Urinary proteins of control male C57BL/6J mice (rows 1–292 of 585)

Urine was collected over two hours in metabolic cages from 12-week-old male C57BL/6J mice a week after a sterile saline instillation into the bladder through a catheter. These mice are the controls of a bacterial prostatic inflammation model and received the antibiotic nitrofurantoin by injection, as the infected mice did. The protein fraction is the material held back by a 3 kDa filter.

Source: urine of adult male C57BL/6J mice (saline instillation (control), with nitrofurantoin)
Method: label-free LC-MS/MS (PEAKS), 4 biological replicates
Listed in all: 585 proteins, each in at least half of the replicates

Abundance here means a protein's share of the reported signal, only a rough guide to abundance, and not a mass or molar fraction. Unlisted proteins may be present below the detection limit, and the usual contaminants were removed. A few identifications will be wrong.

1. Mup17 (Major urinary protein 17)	190000 ppm
2. Mup2 (Major urinary protein 2)	170000 ppm
3. Alb (Albumin)	130000 ppm
4. Mup3 (Major urinary protein 3)	130000 ppm
5. Mup1 (Major urinary protein 1)	69000 ppm
6. Egf (Pro-epidermal growth factor)	50000 ppm
7. Cfd (Complement factor D)	43000 ppm
8. Umod (Uromodulin)	33000 ppm
9. Klk1 (Kallikrein-1)	30000 ppm
10. Mup20 (Major urinary protein 20)	30000 ppm
11. Mep1a (Meprin A subunit alpha)	21000 ppm
12. Psap (Prosaposin)	11000 ppm
13. Tf (Serotransferrin)	5300 ppm
14. Napsa (Napsin-A)	5200 ppm
15. Ambp (Protein AMBP)	4700 ppm
16. Ptgds (Prostaglandin-H2 D-isomerase)	4300 ppm
17. Kap (Kidney androgen-regulated protein)	4200 ppm
18. Dnase1 (Deoxyribonuclease-1)	4200 ppm
19. Clu (Clusterin)	3700 ppm
20. Amy2a5 (Pancreatic alpha-amylase 2a5)	3600 ppm
21. Wfdc21 (Protein Wfdc21)	3200 ppm
22. Spp1 (Osteopontin)	2900 ppm
23. Kng1 (Kininogen-1)	1800 ppm
24. Lrp2 (Low-density lipoprotein receptor-related protein 2)	1700 ppm
25. Mup5 (Major urinary protein 5)	1700 ppm
26. F2 (Prothrombin)	1500 ppm
27. Hp (Haptoglobin)	1500 ppm
28. Ctse (Cathepsin E)	1300 ppm
29. Serpina3k (Serine protease inhibitor A3K)	1300 ppm
30. Hpx (Hemopexin)	1200 ppm
31. Pgam1 (Phosphoglycerate mutase 1)	1000 ppm
32. Ly6d (Lymphocyte antigen 6D)	870 ppm
33. Hamp2 (Hepcidin-2)	850 ppm
34. Sod1 (Superoxide dismutase [Cu-Zn])	810 ppm
35. Lyve1 (Lymphatic vessel endothelial hyaluronic acid receptor 1)	800 ppm
36. Glycam1 (Glycosylation-dependent cell adhesion molecule 1)	780 ppm
37. Grn (Progranulin)	760 ppm
38. Ces1c (Carboxylesterase 1C)	740 ppm
39. Cfb (Complement factor B)	730 ppm
40. Sh3bgrl3 (SH3 domain-binding glutamic acid-rich-like protein 3)	690 ppm
41. Scgb2b20 (Secretoglobin family 2B member 20)	670 ppm
42. Mup4 (Major urinary protein 4)	650 ppm
43. Leg1 (Protein LEG1 homolog)	620 ppm
44. Ltf (Lactotransferrin)	610 ppm
45. Ly86 (Lymphocyte antigen 86)	540 ppm
46. Ahsg (Alpha-2-HS-glycoprotein)	520 ppm
47. Ctsa (Lysosomal protective protein)	490 ppm
48. Spink1 (Serine protease inhibitor Kazal-type 1)	490 ppm
49. Serpina1e (Alpha-1-antitrypsin 1-5)	490 ppm
50. Nsd1 (Histone-lysine N-methyltransferase, H3 lysine-36 specific)	460 ppm
51. Mep1b (Meprin A subunit beta)	450 ppm
52. Prss8 (Prostasin)	440 ppm
53. Apod (Apolipoprotein D)	430 ppm
54. Cfh (Complement factor H)	420 ppm
55. Icam1 (Intercellular adhesion molecule 1)	410 ppm
56. Wfdc2 (WAP four-disulfide core domain protein 2)	410 ppm
57. Orm1 (Alpha-1-acid glycoprotein 1)	400 ppm
58. Sptan1 (Spectrin alpha chain, non-erythrocytic 1)	380 ppm
59. Gusb (Beta-glucuronidase)	360 ppm
60. Galns (N-acetylgalactosamine-6-sulfatase)	350 ppm
61. Ca1 (Carbonic anhydrase 1)	350 ppm
62. Plg (Plasminogen)	320 ppm
63. Ly6a (Lymphocyte antigen 6A-2/6E-1)	310 ppm
64. Atox1 (Copper transport protein ATOX1)	300 ppm
65. Gm2a (Ganglioside GM2 activator)	290 ppm
66. Hexb (Beta-hexosaminidase subunit beta)	280 ppm
67. Ctbs (Di-N-acetylchitobiase)	270 ppm
68. Ctsz (Cathepsin Z)	260 ppm
69. Serpina1b (Alpha-1-antitrypsin 1-2)	250 ppm, found in 3 of 4
70. Sod3 (Extracellular superoxide dismutase [Cu-Zn])	250 ppm
71. Vnn1 (Pantetheinase)	250 ppm
72. Plau (Urokinase-type plasminogen activator)	250 ppm
73. Cp (Ceruloplasmin)	250 ppm
74. Cdh1 (Cadherin-1)	240 ppm
75. Igkc (Immunoglobulin kappa constant)	240 ppm
76. Gpx6 (Glutathione peroxidase 6)	230 ppm
77. B2m (Beta-2-microglobulin)	230 ppm
78. Cd44 (CD44 antigen)	220 ppm
79. F10 (Coagulation factor X)	220 ppm
80. Ifnar2 (Interferon alpha/beta receptor 2)	210 ppm
81. Dpp7 (Dipeptidyl peptidase 2)	200 ppm
82. Wfdc12 (WAP four-disulfide core domain protein 12)	200 ppm
83. Serpina1d (Alpha-1-antitrypsin 1-4)	200 ppm
84. Igsf10 (Immunoglobulin superfamily member 10)	200 ppm, found in 3 of 4
85. Pcolce (Procollagen C-endopeptidase enhancer 1)	200 ppm
86. Rims2 (Regulating synaptic membrane exocytosis protein 2)	200 ppm
87. Glb1 (Beta-galactosidase)	190 ppm
88. Aldob (Fructose-bisphosphate aldolase B)	190 ppm
89. Igfbp7 (Insulin-like growth factor-binding protein 7)	190 ppm
90. Gaa (Lysosomal alpha-glucosidase)	180 ppm
91. Tff1 (Trefoil factor 1)	180 ppm
92. Eno1 (Alpha-enolase)	160 ppm
93. Defb1 (Beta-defensin 1)	160 ppm
94. Obp1b (Odorant-binding protein 1b)	160 ppm
95. Actb (Actin, cytoplasmic 1)	160 ppm
96. Cdh13 (Cadherin-13)	160 ppm
97. C3 (Complement C3)	160 ppm
98. Obp1a (Odorant-binding protein 1a)	160 ppm
99. Abca13 (ATP-binding cassette sub-family A member 13)	150 ppm
100. Obp2a (Odorant-binding protein 2a)	150 ppm
101. Anpep (Aminopeptidase N)	150 ppm
102. Fn1 (Fibronectin)	150 ppm
103. Ace (Angiotensin-converting enzyme)	140 ppm
104. Adprh (ADP-ribosylhydrolase ARH1)	140 ppm
105. Vcam1 (Vascular cell adhesion protein 1)	130 ppm
106. Col1a1 (Collagen alpha-1(I) chain)	130 ppm
107. Apoh (Beta-2-glycoprotein 1)	130 ppm
108. Tpt1 (Translationally-controlled tumor protein)	130 ppm
109. Afm (Afamin)	130 ppm
110. Efemp1 (EGF-containing fibulin-like extracellular matrix protein 1)	120 ppm
111. Prdx1 (Peroxiredoxin-1)	120 ppm
112. Col1a2 (Collagen alpha-2(I) chain)	120 ppm
113. Ly6c2 (Lymphocyte antigen 6C2)	120 ppm
114. Ldhb (L-lactate dehydrogenase B chain)	120 ppm
115. Pzp (Pregnancy zone protein)	110 ppm
116. Ctsb (Cathepsin B)	110 ppm
117. Ggt1 (Glutathione hydrolase 1 proenzyme)	110 ppm
118. Apoa1 (Apolipoprotein A-I)	110 ppm
119. Aldh9a1 (4-trimethylaminobutyraldehyde dehydrogenase)	110 ppm, found in 3 of 4
120. Flna (Filamin-A)	110 ppm
121. Pi16 (Peptidase inhibitor 16)	110 ppm
122. Camp (Cathelicidin antimicrobial peptide)	100 ppm
123. Enpp2 (Autotaxin)	100 ppm
124. Cd59a (CD59A glycoprotein)	100 ppm
125. Guca2b (Guanylate cyclase activator 2B)	100 ppm
126. F9 (Coagulation factor IX)	99 ppm
127. Unc13c (Protein unc-13 homolog C)	96 ppm, found in 3 of 4
128. Hspa8 (Heat shock cognate 71 kDa protein)	95 ppm
129. Mdh1 (Malate dehydrogenase, cytoplasmic)	95 ppm
130. Gc (Vitamin D-binding protein)	92 ppm
131. P01843 (Ig lambda-1 chain C region)	91 ppm
132. Lcn2 (Neutrophil gelatinase-associated lipocalin)	90 ppm
133. Gstm1 (Glutathione S-transferase Mu 1)	90 ppm
134. Mxra8 (Matrix remodeling-associated protein 8)	90 ppm
135. P01727 (Ig lambda-1 chain V region S43)	89 ppm
136. Ctsh (Pro-cathepsin H)	82 ppm
137. Lgals3bp (Galectin-3-binding protein)	81 ppm
138. Idh1 (Isocitrate dehydrogenase [NADP] cytoplasmic)	79 ppm
139. Prss2 (Anionic trypsin-2)	77 ppm
140. Agbl3 (Cytosolic carboxypeptidase 3)	74 ppm
141. Orm2 (Alpha-1-acid glycoprotein 2)	73 ppm
142. Qsox1 (Sulfhydryl oxidase 1)	71 ppm
143. Acox1 (Peroxisomal acyl-coenzyme A oxidase 1)	71 ppm
144. Fhod3 (FH1/FH2 domain-containing protein 3)	70 ppm
145. Ahcy (Adenosylhomocysteinase)	69 ppm, found in 3 of 4
146. Nutf2 (Nuclear transport factor 2)	69 ppm
147. Nucb1 (Nucleobindin-1)	69 ppm
148. Sord (Sorbitol dehydrogenase)	63 ppm
149. Mif (Macrophage migration inhibitory factor)	63 ppm
150. Samhd1 (Deoxynucleoside triphosphate triphosphohydrolase SAMHD1)	62 ppm
151. Acy3 (N-acyl-aromatic-L-amino acid amidohydrolase (carboxylate-forming))	61 ppm, found in 3 of 4
152. Fgb (Fibrinogen beta chain)	60 ppm
153. Ppt2 (Lysosomal thioesterase PPT2)	58 ppm
154. Psca (Prostate stem cell antigen)	58 ppm
155. Prnp (Major prion protein)	57 ppm
156. Col12a1 (Collagen alpha-1(XII) chain)	56 ppm
157. Gapdh (Glyceraldehyde-3-phosphate dehydrogenase)	56 ppm
158. Itih5 (Inter-alpha-trypsin inhibitor heavy chain H5)	56 ppm
159. Retnla (Resistin-like alpha)	55 ppm
160. Akr1a1 (Aldo-keto reductase family 1 member A1)	53 ppm
161. Smpdl3a (Cyclic GMP-AMP phosphodiesterase SMPDL3A)	52 ppm
162. Pdha2 (Pyruvate dehydrogenase E1 component subunit alpha, testis-specific form, mitochondrial)	52 ppm, found in 2 of 4
163. Vcp (Transitional endoplasmic reticulum ATPase)	52 ppm
164. Mdh2 (Malate dehydrogenase, mitochondrial)	52 ppm
165. Gdi2 (Rab GDP dissociation inhibitor beta)	52 ppm
166. Myh9 (Myosin-9)	52 ppm
167. Ctsd (Cathepsin D)	51 ppm
168. Retnlg (Resistin-like gamma)	51 ppm, found in 3 of 4
169. Ppp2ca (Serine/threonine-protein phosphatase 2A catalytic subunit alpha isoform)	50 ppm
170. Hamp (Hepcidin)	49 ppm
171. Fga (Fibrinogen alpha chain)	49 ppm
172. Cpq (Carboxypeptidase Q)	48 ppm
173. Prdx5 (Peroxiredoxin-5, mitochondrial)	48 ppm
174. Man2b1 (Lysosomal alpha-mannosidase)	48 ppm
175. Rida (2-iminobutanoate/2-iminopropanoate deaminase)	47 ppm, found in 2 of 4
176. Aldoa (Fructose-bisphosphate aldolase A)	47 ppm
177. Ngp (Neutrophilic granule protein)	47 ppm
178. Anxa2 (Annexin A2)	47 ppm
179. Fxyd2 (Sodium/potassium-transporting ATPase subunit gamma)	46 ppm
180. Selenbp1 (Methanethiol oxidase)	46 ppm
181. Cst3 (Cystatin-C)	45 ppm
182. Asah1 (Acid ceramidase)	45 ppm
183. Cfi (Complement factor I)	44 ppm
184. Txn (Thioredoxin)	44 ppm
185. Rnaset2b (Ribonuclease T2-B)	44 ppm
186. H3c1 (Histone H3.1)	43 ppm
187. Gss (Glutathione synthetase)	42 ppm
188. Cat (Catalase)	42 ppm, found in 3 of 4
189. Dsp (Desmoplakin)	42 ppm
190. Sdk1 (Protein sidekick-1)	42 ppm
191. Lcp1 (Plastin-2)	42 ppm
192. Dzip1l (Cilium assembly protein DZIP1L)	41 ppm
193. Gns (N-acetylglucosamine-6-sulfatase)	41 ppm
194. Pygl (Glycogen phosphorylase, liver form)	41 ppm
195. Mme (Neprilysin)	40 ppm
196. Ptma (Prothymosin alpha)	40 ppm
197. Cap1 (Adenylyl cyclase-associated protein 1)	40 ppm
198. Orm3 (Alpha-1-acid glycoprotein 3)	40 ppm
199. Fbp1 (Fructose-1,6-bisphosphatase 1)	40 ppm
200. H4c1 (Histone H4)	40 ppm
201. Hsp90ab1 (Heat shock protein HSP 90-beta)	39 ppm
202. Actr2 (Actin-related protein 2)	38 ppm
203. Eef2 (Elongation factor 2)	38 ppm
204. Ppia (Peptidyl-prolyl cis-trans isomerase A)	38 ppm
205. Mapk4 (Mitogen-activated protein kinase 4)	38 ppm, found in 3 of 4
206. Apba1 (Amyloid-beta A4 precursor protein-binding family A member 1)	38 ppm
207. Wfdc15b (WAP four-disulfide core domain protein 15B)	37 ppm
208. Rab7a (Ras-related protein Rab-7a)	37 ppm
209. Lamp2 (Lysosome-associated membrane glycoprotein 2)	37 ppm
210. Pigr (Polymeric immunoglobulin receptor)	37 ppm
211. Gsn (Gelsolin)	36 ppm
212. Clec2d (C-type lectin domain family 2 member D)	36 ppm
213. Tpi1 (Triosephosphate isomerase)	36 ppm
214. Gpx3 (Glutathione peroxidase 3)	35 ppm
215. Dytn (Dystrotelin)	34 ppm
216. Tubgcp5 (Gamma-tubulin complex component 5)	34 ppm
217. Taldo1 (Transaldolase)	33 ppm
218. Pcbd1 (Pterin-4-alpha-carbinolamine dehydratase)	33 ppm
219. Rrp9 (U3 small nucleolar RNA-interacting protein 2)	33 ppm, found in 3 of 4
220. Aldh1l1 (Cytosolic 10-formyltetrahydrofolate dehydrogenase)	32 ppm
221. Thbs1 (Thrombospondin-1)	31 ppm
222. Col5a2 (Collagen alpha-2(V) chain)	31 ppm
223. Ca2 (Carbonic anhydrase 2)	31 ppm
224. Pkm (Pyruvate kinase PKM)	31 ppm
225. Wdr19 (WD repeat-containing protein 19)	31 ppm
226. Vim (Vimentin)	30 ppm, found in 3 of 4
227. Cubn (Cubilin)	29 ppm
228. Tff2 (Trefoil factor 2)	29 ppm
229. Hspg2 (Basement membrane-specific heparan sulfate proteoglycan core protein)	29 ppm
230. Neu1 (Sialidase-1)	29 ppm
231. Scpep1 (Retinoid-inducible serine carboxypeptidase)	29 ppm
232. App (Amyloid-beta precursor protein)	28 ppm, found in 3 of 4
233. Hrg (Histidine-rich glycoprotein)	28 ppm
234. Atg3 (Ubiquitin-like-conjugating enzyme ATG3)	28 ppm
235. Plbd2 (Putative phospholipase B-like 2)	28 ppm
236. Pebp1 (Phosphatidylethanolamine-binding protein 1)	27 ppm
237. P01864 (Ig gamma-2A chain C region secreted form)	27 ppm, found in 3 of 4
238. Psmb7 (Proteasome subunit beta type-7)	27 ppm
239. Siae (Sialate O-acetylesterase)	27 ppm
240. Il18bp (Interleukin-18-binding protein)	27 ppm
241. Stx12 (Syntaxin-12)	26 ppm
242. Slc3a1 (Amino acid transporter heavy chain SLC3A1)	26 ppm, found in 3 of 4
243. Hba (Hemoglobin subunit alpha)	26 ppm, found in 3 of 4
244. Col2a1 (Collagen alpha-1(II) chain)	26 ppm
245. Ryr2 (Ryanodine receptor 2)	26 ppm
246. Nptn (Neuroplastin)	26 ppm
247. Prcp (Lysosomal Pro-X carboxypeptidase)	26 ppm
248. Pgls (6-phosphogluconolactonase)	25 ppm
249. Gpx1 (Glutathione peroxidase 1)	25 ppm, found in 3 of 4
250. Ywhaz (14-3-3 protein zeta/delta)	25 ppm
251. Fzd4 (Frizzled-4)	24 ppm
252. Cfl1 (Cofilin-1)	24 ppm
253. Phpt1 (14 kDa phosphohistidine phosphatase)	24 ppm
254. Itgam (Integrin alpha-M)	24 ppm
255. P4hb (Protein disulfide-isomerase)	23 ppm
256. Spen (Msx2-interacting protein)	23 ppm, found in 3 of 4
257. Arhgdib (Rho GDP-dissociation inhibitor 2)	23 ppm
258. Dsc2 (Desmocollin-2)	23 ppm
259. Vdac1 (Non-selective voltage-gated ion channel VDAC1)	23 ppm
260. Actn1 (Alpha-actinin-1)	23 ppm
261. Rev3l (DNA polymerase zeta catalytic subunit)	23 ppm
262. Psmb8 (Proteasome subunit beta type-8)	23 ppm
263. Ywhae (14-3-3 protein epsilon)	22 ppm
264. Dmp1 (Dentin matrix acidic phosphoprotein 1)	22 ppm
265. Calm1 (Calmodulin-1)	22 ppm
266. Tff3 (Trefoil factor 3)	22 ppm
267. C2cd5 (C2 domain-containing protein 5)	22 ppm
268. Golga3 (Golgin subfamily A member 3)	22 ppm
269. Ptgr1 (Prostaglandin reductase 1)	22 ppm
270. F5 (Coagulation factor V)	21 ppm
271. Gas6 (Growth arrest-specific protein 6)	21 ppm
272. Cnn2 (Calponin-2)	21 ppm
273. Ldha (L-lactate dehydrogenase A chain)	21 ppm
274. Npepps (Puromycin-sensitive aminopeptidase)	21 ppm, found in 3 of 4
275. Trip12 (E3 ubiquitin-protein ligase TRIP12)	21 ppm
276. F11r (Junctional adhesion molecule A)	21 ppm
277. Manba (Beta-mannosidase)	21 ppm
278. Icoslg (ICOS ligand)	20 ppm
279. Lta4h (Leukotriene A-4 hydrolase)	20 ppm
280. Cd248 (Endosialin)	19 ppm
281. Hnrnpa2b1 (Heterogeneous nuclear ribonucleoproteins A2/B1)	19 ppm
282. Fbln5 (Fibulin-5)	19 ppm
283. Q91V76 (Ester hydrolase C11orf54 homolog)	19 ppm
284. Tln1 (Talin-1)	18 ppm
285. Igkv6-17 (Immunoglobulin kappa chain variable 6-17)	18 ppm
286. Vcl (Vinculin)	18 ppm
287. Hspa1b (Heat shock 70 kDa protein 1B)	18 ppm
288. Tcn2 (Transcobalamin-2)	18 ppm
289. Ass1 (Argininosuccinate synthase)	18 ppm
290. Elane (Neutrophil elastase)	18 ppm
291. S100a9 (Protein S100-A9)	18 ppm
292. Hgd (Homogentisate 1,2-dioxygenase)	18 ppm

Major urinary proteins, the lipocalin pheromone carriers that male mice excrete in large amounts, lead the list together with albumin. Kidney-derived proteins such as uromodulin, epidermal growth factor precursor, kallikrein-1, meprin A and kidney androgen-regulated protein are also prominent, as expected for urine.